PI 15:0_16:0

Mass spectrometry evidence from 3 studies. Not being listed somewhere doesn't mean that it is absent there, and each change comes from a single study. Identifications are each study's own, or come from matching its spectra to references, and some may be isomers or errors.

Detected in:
whole body (Haemonchus contortus) | 1 study
stool (Homo sapiens) | 1 study
feces (Mus musculus) | 1 study